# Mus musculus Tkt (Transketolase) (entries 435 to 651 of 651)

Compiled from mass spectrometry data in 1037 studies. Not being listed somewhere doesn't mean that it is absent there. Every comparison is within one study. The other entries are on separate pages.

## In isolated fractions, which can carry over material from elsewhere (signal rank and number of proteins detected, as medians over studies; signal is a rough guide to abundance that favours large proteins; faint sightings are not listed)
- mast cell intracellular traps, secretome | rank 38 of 440 (1 study)
- stem cells, chromatin | rank 120 of 4300 (1 study)
- bronchoalveolar lavage fluid, extracellular vesicles | rank 28 of 220 (1 study)
- retina photoreceptor segments, photoreceptor segments | rank 100 of 3000 (1 study)
- bone marrow, membranes | rank 180 of 8500 (1 study)
- MIN6 cells, culture medium | rank 67 of 1100 (1 study)
- Melan-a cells, culture medium | rank 60 of 850 (1 study)
- liver, membranes | rank 120 of 3500 (1 study)
- hippocampus, soluble fraction | rank 82 of 1500 (1 study)
- reprogrammed hepatocytes, culture medium | rank 89 of 1700 (1 study)
- embryonic stem cells, chromatin | rank 130 of 3400 (5 studies, 82 to 920)
- Tm1 cells, culture medium | rank 70 of 940 (1 study)
- lung, insoluble fraction | rank 110 of 2000 (1 study)
- striatum synaptosomes, synaptosomes | rank 120 of 2500 (1 study)
- bone marrow-derived macrophages, extracellular vesicles | rank 71 of 830 (1 study)
- embryonic fibroblasts, culture medium | rank 120 of 2300 (2 studies, 38 to 200)
- brain endothelial cells, culture medium | rank 120 of 2000 (1 study)
- liver, cytoplasm | rank 210 of 6600 (1 study)
- T-cell blasts, exosomes | rank 150 of 3100 (1 study)
- 9091 pancreatic cancer cells, culture medium | rank 150 of 2700 (1 study)
- hippocampus, FACS-sorted mossy fiber synaptosomes | rank 140 of 2400 (1 study)
- brain, synaptic vesicles | rank 160 of 3100 (1 study)
- cytotoxic T cells, extracellular vesicles | rank 96 of 1100 (2 studies, 37 to 160)
- cerebral cortex, synaptosomes | rank 240 of 6400 (2 studies, 200 to 280)
- spleen, integral membranes | rank 140 of 2200 (1 study)
- primary hepatocytes, culture medium | rank 160 of 2900 (1 study)
- striatum, synaptosomes | rank 270 of 7800 (1 study)
- cerebral cortex, synaptoneurosomes | rank 250 of 5500 (2 studies, 210 to 280)
- AML12 cells, extracellular vesicles | rank 51 of 240 (1 study)
- fibroblasts, culture medium | rank 150 of 1900 (2 studies, 85 to 220)
- hippocampus, P2 membrane fraction | rank 190 of 2900 (1 study)
- thymus, ribosomes | rank 53 of 230 (1 study)
- dental epithelium, cytoplasm | rank 99 of 790 (1 study)
- cerebellum, synaptic membranes | rank 200 of 3000 (1 study)
- brain, myelin | rank 92 of 640 (5 studies, 38 to 200)
- iKras PDAC cells, RNA-bound proteins (OOPS interface) | rank 180 of 2200 (1 study)
- cerebellar neurons, axons | rank 130 of 1100 (1 study)
- T-cell blasts, T-cell immunological synaptosomes | rank 220 of 3300 (1 study)
- spinal cord, insoluble fraction | rank 240 of 3800 (1 study)
- testis, 80S ribosomes | rank 140 of 1400 (1 study)
- mesothelial cells, membranes | rank 300 of 6000 (1 study)
- brown adipose tissue, mitochondria | rank 140 of 1100 (6 studies, 71 to 290)
- lung, nuclear extract | rank 350 of 7400 (1 study)
- Neuro-2a cells, soluble fraction | rank 140 of 1300 (1 study)
- urinary bladder, integral membranes | rank 180 of 1800 (1 study)
- 3T3-J2 fibroblasts, culture medium | rank 140 of 1100 (1 study)
- synaptosomes | rank 210 of 2300 (2 studies, 180 to 230)
- hippocampus, synaptosomes | rank 270 of 3900 (6 studies, 180 to 800)
- tail tendon, soluble fraction | rank 220 of 2600 (1 study)
- brain, synaptosomes | rank 190 of 1800 (1 study)
- frontal cortex, synaptosomes | rank 250 of 3000 (1 study)
- induced regulatory T cells, cell surface | rank 220 of 2400 (1 study)
- dermal fibroblasts, culture medium | rank 160 of 1200 (2 studies, 51 to 270)
- hippocampus, synaptic membranes | rank 260 of 2900 (1 study)
- dermal microvascular endothelial cells, extracellular vesicles | rank 280 of 3300 (1 study)
- liver, nuclear extract | rank 400 of 6500 (1 study)
- E0771 LM2 cells, plasma membrane | rank 290 of 3300 (1 study)
- Engelbreth-Holm-Swarm sarcoma, extracellular matrix | rank 210 of 1600 (1 study)
- brain, mitochondria | rank 270 of 2700 (2 studies, 270 to 280)
- kidney, extracted fraction | rank 250 of 2300 (1 study)
- T cells, extracellular vesicles | rank 130 of 620 (1 study)
- brain, synaptoneurosomes | rank 350 of 4300 (1 study)
- lung, integral membranes | rank 260 of 2200 (1 study)
- pancreas, extracellular matrix-enriched fraction | rank 200 of 1200 (1 study)
- brain, amyloid plaques | rank 140 of 610 (1 study)
- inferior colliculus, synaptosome-enriched P2 fraction | rank 410 of 4700 (1 study)
- GT1-7 cells, mitochondria | rank 350 of 3400 (1 study)
- lung, extracellular vesicles | rank 310 of 2600 (1 study)
- forebrain, integral membranes | rank 270 of 1900 (1 study)
- placenta, extracellular vesicles | rank 220 of 1200 (1 study)
- prefrontal cortex, synaptic membranes | rank 350 of 3100 (1 study)
- kidney, integral membranes | rank 280 of 1700 (1 study)
- striatum, synaptic membranes | rank 350 of 2700 (2 studies, 310 to 380)
- brain, extracellular vesicles | rank 250 of 1300 (5 studies, 160 to 850)
- TKE2 cells, extracellular vesicles | rank 240 of 1200 (1 study)
- sciatic nerve, myelin | rank 220 of 1000 (1 study)
- neocortex, 80S ribosomes | rank 340 of 2200 (1 study)
- embryonic stem cells, nucleus | rank 520 of 5400 (2 studies, 57 to 990)
- skeletal muscle, cytosol | rank 280 of 1500 (1 study)
- heart left ventricle, soluble fraction | rank 440 of 3800 (1 study)
- RAW264.7 cells, phagosomes | rank 380 of 2800 (1 study)
- primary hepatocytes, insoluble fraction | rank 340 of 2200 (1 study)
- brain, membranes | rank 450 of 3700 (4 studies, 110 to 620)
- small intestinal epithelial cells, membranes | rank 610 of 6400 (1 study)
- cerebral cortex, synaptic fraction | rank 320 of 1700 (1 study)
- striatum, synaptic mitochondria | rank 250 of 1000 (1 study)
- liver, mitochondria | rank 350 of 1900 (2 studies, 260 to 440)
- liver, extracellular vesicles | rank 300 of 1400 (1 study)
- intestine, integral membranes | rank 360 of 1900 (1 study)
- striatum, extracellular vesicles | rank 230 of 790 (1 study)
- heart, membranes | rank 570 of 4900 (1 study)
- kidney, nuclear extract | rank 720 of 7200 (1 study)
- tail tendon, high salt/SDS extract | rank 300 of 1100 (1 study)
- gastrocnemius muscle, soluble fraction | rank 590 of 4300 (1 study)
- C2C12 cells, cytoplasm | rank 750 of 6900 (1 study)
- GT1-7 cells, light organelle pellet | rank 550 of 3500 (1 study)
- embryonic stem cells, nuclear extract | rank 540 of 3200 (2 studies, 360 to 720)
- bone marrow-derived macrophages, phagosomes | rank 510 of 2100 (1 study)
- neocortex, polysomes | rank 500 of 2000 (1 study)
- liver, nucleus | rank 660 of 2800 (1 study)
- bone marrow-derived dendritic cells, phagosomes | rank 620 of 2300 (1 study)
- skeletal muscle, soluble fraction | rank 750 of 3100 (1 study)
- brain endothelial cells, extracellular vesicles | rank 960 of 4900 (1 study)
- hepatic stellate cells, membranes | rank 970 of 3900 (1 study)
- pluripotent stem cells, chromatin | rank 1500 of 5600 (1 study)

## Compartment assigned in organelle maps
- cytosol | RAW264.7 cells
- cytoplasm | liver

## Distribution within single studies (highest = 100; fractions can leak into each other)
- brown adipose tissue mitochondria 100, liver mitochondria 37, kidney mitochondria 11, heart mitochondria 5
- blastocyst 100, morula 63, 8-cell embryo 53, 4-cell embryo 50, down to 1-cell embryo 42
- mesangial cells 100, glomerular endothelial cells 81, podocytes 36
- intestinal villus 100, intestinal crypt (Paneth cell-enriched) 68, intestinal smooth muscle 29
- thymus 100, spleen 92, lung 66, kidney 23
- tendon 100, muscle-tendon junction 30, skeletal muscle 25
- subcutaneous white adipose tissue 100, gonadal adipose tissue 85, bone marrow 82, large intestine 81, down to heart 12
- fractions of neural stem cells: cytosol 100, whole 47, nucleus 5
- rod photoreceptors 100, retina 65, cone photoreceptors 38
- fractions of 4T1 cells: large extracellular vesicles 100, 2800 g pellet 76, small extracellular vesicles 49, blebbisomes 27, down to motile vesicles 12

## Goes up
- trametinib plus nintedanib (3 days) vs untreated — secreted proteins in concentrated culture supernatant of mouse 9091 pancreatic cancer cells — 2.8x (n=3)
- trametinib plus nintedanib (7 days) vs untreated — secreted proteins in concentrated culture supernatant of mouse 9091 pancreatic cancer cells — 2.9x (n=3)
- LPS (4 h) vs saline — top7-abundant-protein-depleted plasma of C57BL/6J mice — 2.9x (n=3)
- Candida albicans infection vs naive, in wild-type mice — blood plasma of C57BL/6J wild-type mice — 6.6x (n=6)
- yeast infection (72 h) vs naive, in wild-type mice — blood plasma of 8-week-old C57BL/6J wild-type mice — 6.6x (n=6)
- 5 days after Trypanosoma brucei brucei infection vs before infection, in haptoglobin-knockout mice — blood plasma of haptoglobin-knockout mice — 1.6x (n=4)
- malaria-associated ARDS at 7 days post-infection vs uninfected control — serum of adult male DBA/2 mice — 7.1x (n=4)
- LPS (48 h) vs unchallenged, wild type mice — bronchoalveolar lavage fluid of mice — 2.6x
- LPS (48 h) vs unchallenged, mannose receptor knockout mice — bronchoalveolar lavage fluid of mice — 3.2x
- cold (6 °C) for 7 days vs thermoneutrality (30 °C) — crude mitochondrial fraction from brown adipose tissue of adult mice — 3.4x (n=3)
- sorafenib vs DMSO — C2C12 mouse myotubes — 1.7x (n=3)
- DSS colitis day 10 vs healthy — decellularized extracellular matrix of colon from mice — 1.7x (n=5)
- 2i + LIF medium vs serum + LIF medium — chromatin purified by SPACE from 46C mouse embryonic stem cells — 1.7x (n=2)
- medium from Atg7 knockout adipocytes vs medium from wild type adipocytes, both on high-fat diet — medium conditioned for 24 h by gonadal white adipose tissue adipocytes from high-fat-diet-fed mice — 1.6x (n=4)
- day 4 neutrophils vs day 0 progenitors, control cells — neutrophils differentiated from mouse Hoxb8 cells for 4 days vs mouse Hoxb8 cell-derived progenitors, before differentiation — 2.9x (n=3)
- Coxiella burnetii infection vs uninfected — extracellular vesicles from J774 mouse macrophage cultures — 1.5x
- 4 weeks vs 1 week of age — kidney of C57BL/6J mice — 1.6x (n=10)
- hepatocyte-specific HyD-LIR-Venus expression (Alb-Cre) vs HyD-LIR flox/flox control without Cre — livers of 5-week-old HyD-LIR flox/flox mice — 3.2x
- NRF1 knockout vs control — liver of adult C57BL/6 mice — 1.7x (n=12)
- 4 weeks vs 1 week of age — liver of C57BL/6J mice — 1.5x (n=10)
- hepatocyte-specific Atg7 knockout vs control — cytoplasmic fraction of livers from 3-month-old C57BL/6 mice — 1.7x
- day 21 vs day 7 of osteogenic differentiation — matrix vesicles isolated from extracellular matrix of MC3T3-E1 mouse osteoblast cultures — 1.4x (n=3)
- APP NL-G-F knock-in vs wild type, 12 months old — CD11b-positive microglia isolated from cerebrum of mice — 1.6x (n=3)
- 4F mini-oocytes (day 21) vs in vivo fully grown oocytes — oocyte-like cells (mini-oocytes) induced in culture from mouse embryonic stem cells vs fully grown oocytes collected from ovaries of mice — 1.6x (n=3)
- monocytic MDSC vs TAM — purified monocytic myeloid-derived suppressor cells differentiated ex vivo from bone marrow of C57BL/6 mice vs ex vivo differentiated bone marrow-derived myeloid cells of C57BL/6 mice cultured in B16F0-MCSF conditioned medium — 3.4x (n=3)
- overfeeding-induced obesity vs ad libitum obesity — conditioned medium from ex vivo cultured perigonadal adipose tissue of adult male C57BL/6J mice — 1.7x (n=5)
- Pkp2 conditional knockout vs control — right ventricle of mice — 1.8x (n=5)
- round spermatids vs late diplotene spermatocytes — sorted male germ cells from mouse testis — 2.1x (n=3)
- cold (5 °C) vs thermoneutral (30 °C), 3 weeks — subcutaneous white adipose tissue of male C57BL/6J mice — 3.1x (n=5)
- Mov10l1 conditional knockout vs littermate control — testes of adult mice — 1.8x (n=5)
- NHWD870 (4 mg/kg, 3 weeks) vs untreated — testis of six-week-old male C57 mice — 1.4x (n=3)
- 5% protein vs 20% protein diet, both high-carbohydrate, wild type — white adipose tissue of mice — 2.3x (n=4)

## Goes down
- anti-CD40 (40 h) vs naive — B cells purified from lymph nodes of adult C57BL/6 mice — 1.6x (n=3)
- anti-CD40 + IL-4 (40 h) vs naive — B cells purified from lymph nodes of adult C57BL/6 mice — 2.1x (n=3)
- anti-IgM (40 h) vs naive — B cells purified from lymph nodes of adult C57BL/6 mice — 1.7x (n=3)
- anti-IgM + anti-CD40 (40 h) vs naive — B cells purified from lymph nodes of adult C57BL/6 mice — 1.6x (n=3); this study has 2 more such comparisons
- Fa2h knockout vs wild type, at 13 months of age — myelin purified from brains of mice — 1.4x (n=3)
- high-fat diet vs normal chow diet — interscapular brown adipose tissue of mice — 2.8x (n=4)
- 12 weeks high-fat diet vs chow diet, in wild type — brown adipose tissue of mice — 2x (n=4)
- Psme3 siRNA vs control luciferase siRNA — mouse C2C12 myoblast cells — 1.6x (n=2)
- insulin (10 nM, 6 h) vs untreated — conditioned serum-free medium of differentiated C2C12 myotubes — 1.6x (n=5)
- CD3/CD28 activation for 48 h vs non-stimulated, empty vector — primary CD4+ T cells from mice transduced with an empty vector — 1.5x (n=4)
- neonatal vs normal-hearing adult — cochleae of male BALB/c mice vs cochleae of adult male BALB/c mice — 2.5x (n=3)
- DSS colitis day 80 vs healthy — decellularized extracellular matrix of colon from mice — 2.8x (n=5)
- wild-type C. rodentium-attached cells (6 dpi) vs uninfected — EpCAM+ colonic epithelial cells sorted from distal colon of C57BL/6 mice — 2.1x (n=3)
- CRM12 C. rodentium-attached cells (6 dpi) vs uninfected — EpCAM+ colonic epithelial cells sorted from distal colon of C57BL/6 mice — 2.3x (n=3)
- C. rodentium-attached vs non-attached cells, wild-type infection at 6 dpi — EpCAM+ colonic epithelial cells sorted from distal colon of C57BL/6 mice — 1.4x (n=3)
- C. rodentium-attached vs non-attached cells, CRM12 infection at 6 dpi — EpCAM+ colonic epithelial cells sorted from distal colon of C57BL/6 mice — 1.4x (n=3)
- CYLD-deficient vs wild-type, day 3 of reprogramming — mouse embryonic fibroblasts and early iPSC colonies during reprogramming with Yamanaka factors — 2.3x (n=3)
- CYLD-deficient vs wild-type, day 4 of reprogramming — mouse embryonic fibroblasts and early iPSC colonies during reprogramming with Yamanaka factors — 2.8x (n=3)
- Ssbp1 knockout vs control — ultrapure mitochondria isolated from hearts of 17-week-old mice — 1.5x (n=5)
- high-fat diet-induced obesity vs chow-fed control — inguinal white adipose tissue of adult male C57BL/6J mice — 1.8x (n=5)
- p62 T352A knock-in vs p62 wild type, both with hepatocyte Atg7 knockout — cytoplasmic fraction of livers from 3-month-old C57BL/6 mice — 1.9x
- alectinib vs DMSO — mouse lung tumor-derived cells expressing Eml4-Alk variant 1 — 2.2x (n=4)
- lorlatinib vs DMSO — mouse lung tumor-derived cells expressing Eml4-Alk variant 1 — 2.3x (n=4)
- cycloheximide vs control — mouse NIH/3T3 fibroblasts — 1.6x (n=4)
- postnatal day 15 vs day 10 — oocytes isolated from mouse ovaries — 1.9x (n=6)
- high-fat diet vs control diet — subcutaneous white adipose tissue of adult male C57BL/6 mice — 1.6x (n=6)
- high-fat diet in low responders vs control diet — subcutaneous white adipose tissue of adult male C57BL/6 mice — 1.5x (n=5)
- Pax6+/- mutant vs Pax6+/+ control, basal tears — tears of adult female mice — 3.8x (n=5)
- high-fat diet vs control diet — visceral white adipose tissue of adult male C57BL/6 mice — 1.7x (n=6)
- high-fat diet in low responders vs control diet — visceral white adipose tissue of adult male C57BL/6 mice — 1.9x (n=6)

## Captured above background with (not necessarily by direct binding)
- TUBA4A pull-down vs GFP alone — affinity pull-downs from cultured mouse cells — 3.1x (n=8)
- EdU pulse vs DMSO control, harvested immediately — streptavidin pull-downs of EdU-labelled DNA-bound proteins from murine polyomavirus-infected C57 mouse embryonic fibroblasts — 2.1x (n=5)
- Morc3-3xFLAG pull-down vs untagged control pull-down — anti-FLAG pull-downs from crosslinked chromatin of mouse embryonic stem cells — 3.1x (n=3)
- wild-type Morc3-3xFLAG rescue pull-down vs untagged control pull-down — anti-FLAG pull-downs from crosslinked chromatin of mouse embryonic stem cells — 2.8x (n=3)
- EU-labelled vs no-EU control, 0 h of NANOG degradation — EU-RNA click-chemistry pull-downs from mouse embryonic stem cells — 2.5x (n=3)
- EGFP-Fis1 pull-down vs EGFP-OMP25 pull-down — anti-GFP pull-downs from mouse fibroblasts expressing EGFP-tagged bait — 12x (n=3)
- anti-ARGLU1 pull-down vs IgG, both dexamethasone-treated — RIME antibody pull-downs from mouse Neuro-2a cells — 9.4x (n=2)
- APEX2-CCNF biotinylation with biotin-phenol vs without biotin-phenol — streptavidin pull-downs from mouse N2a cells stably expressing myc-APEX2-CCNF — 5.8x (n=3)
- CHD1 antibody pull-down vs IgG control pull-down — anti-CHD1 pull-downs of crosslinked chromatin from mouse prostate adenocarcinoma epithelial cells vs anti-IgG pull-downs of crosslinked chromatin from mouse prostate adenocarcinoma epithelial cells — 5x (n=2)
- B2 SINE 5' fragment RNA pull-down vs biotin-only pull-down — sciatic nerve axoplasm of mice, pulled down with biotinylated RNA — 3.7x (n=3)
- B2 SINE 3' fragment RNA pull-down vs biotin-only pull-down — sciatic nerve axoplasm of mice, pulled down with biotinylated RNA — 3.3x (n=3)

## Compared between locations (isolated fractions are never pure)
- MoVes vs small EVs — extracellular vesicles from mouse 4T1 breast cancer cells — 3.5x lower (n=3)
- MoVes vs large EVs — extracellular vesicles from mouse 4T1 breast cancer cells — 9.3x lower (n=3)
- MDVs vs parental mitochondria, PINK1 wild-type — Mus musculus brain — 3.3x lower (n=3)
- pericentric heterochromatin vs whole nuclei, brain — Mus musculus brain — 14x lower (n=3)
- brain capillary fraction vs whole brain lysate — Mus musculus — 5.7x lower (n=4)
- GFP-positive interneurons vs GFP-negative cells, both sham — Mus musculus — 1.8x lower (n=6)
- cTECs vs mTECs — Mus musculus — 2.1x lower (n=3)
- heart vs brown adipose tissue — Mus musculus mitochondria — 17x lower (n=5)
- kidney vs liver — Mus musculus mitochondria — 2.5x lower (n=5)
- kidney vs brain — Mus musculus — 1.4x higher (n=2)
- kidney vs liver, ZT4 — Mus musculus nuclear extract — 1.9x lower (n=3)
- liver vs heart — Mus musculus mitochondria — 7.2x higher (n=5)
- liver vs brain — Mus musculus — 1.4x higher (n=2)
- lung vs kidney — Mus musculus — 2.6x higher (n=3)
- lung vs liver — Mus musculus membranes — 4.4x lower (n=3)
- lung vs liver, ZT7 — Mus musculus nuclear extract — 1.8x higher (n=3)
- nucleus vs whole cell input — mouse neural stem cells — 8.8x lower (n=4)
- nucleus vs cytosol — mouse neural stem cells — 18x lower (n=4)
- podocytes vs endothelial cells — Mus musculus — 2.3x lower (n=5)
- outer nuclear layer vs photoreceptor segments, in control mice — Mus musculus — 2.9x higher (n=6)
- TIS vs parental cell lysate — Mus musculus T-cell blasts — 3.1x lower (n=3)
- TIS vs parental cell lysate — Mus musculus T-cell blasts — 2.1x lower (n=3)
- exosomes vs parental cell lysate — Mus musculus T-cell blasts — 1.5x lower (n=3)
- tendon vs central muscle — soleus muscle of mice, dissected into parts — 3.9x higher (n=4)
- tendon vs muscle-tendon junction — soleus muscle of mice, dissected into parts — 3.2x higher (n=4)

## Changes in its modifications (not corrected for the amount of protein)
- T305 phosphorylation (P40142): HBSS starvation (1 h) vs fed DMEM, in ULK1-re-expressing cells — ULK1/ULK2 double knockout mouse embryonic fibroblasts — 1.5x higher (n=5)